# CHLRE_01g006150v5 (Tr-type G domain-containing protein), Chlamydomonas reinhardtii

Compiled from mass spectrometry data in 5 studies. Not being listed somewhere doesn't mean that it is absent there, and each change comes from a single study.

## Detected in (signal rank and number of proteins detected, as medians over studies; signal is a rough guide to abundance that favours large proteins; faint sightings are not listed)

- cultured cells; no. 2400 of 7100 (3 studies, 1700 to 3300)

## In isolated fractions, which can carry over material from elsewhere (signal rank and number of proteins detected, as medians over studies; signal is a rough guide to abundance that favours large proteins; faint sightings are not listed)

- cilia; no. 270 of 1100 (1 study)

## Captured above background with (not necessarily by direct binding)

- anti-HA pull-downs of plastid ribosomes (uL5c-HA) from Chlamydomonas reinhardtii CC-1690 cells vs anti-HA pull-downs from Chlamydomonas reinhardtii CC-1690 cells without HA-tagged protein; uL5c-HA pull-down vs untagged control, both at 25 °C: quantified only in L5-HA 25C (n=3)
- anti-HA pull-downs of plastid ribosomes (uL5c-HA) from Chlamydomonas reinhardtii CC-1690 cells vs anti-HA pull-downs from Chlamydomonas reinhardtii CC-1690 cells without HA-tagged protein; uL5c-HA pull-down vs untagged control, both after 15 min at 40 °C: quantified only in L5-HA 15 min heat (n=3)
- anti-HA pull-downs of plastid ribosomes (uL5c-HA) from Chlamydomonas reinhardtii CC-1690 cells vs anti-HA pull-downs from Chlamydomonas reinhardtii CC-1690 cells without HA-tagged protein; uL5c-HA pull-down vs untagged control, both after 180 min at 40 °C: quantified only in L5-HA 180 min heat (n=3)